Title: ikbkg NF-kappa-B essential modulator, Danio rerio [Q58EN3]

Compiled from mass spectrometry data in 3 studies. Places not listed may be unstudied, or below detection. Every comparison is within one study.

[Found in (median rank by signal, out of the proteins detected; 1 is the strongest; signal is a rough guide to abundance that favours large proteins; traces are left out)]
liver  rank 3200 of 5200 (1 study)
atrium  rank 3700 of 5300 (1 study)
PAC2 cells  rank 4400 of 6400 (1 study)

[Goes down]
day 28 (late stationary phase) vs day 4 (early exponential phase), in zebrafish PAC2 embryonic cell line cultured cells: 2.1x (n=3)
day 18 (early stationary phase) vs day 7 (mid-exponential phase), in zebrafish PAC2 embryonic cell line cultured cells: 1.8x (n=3)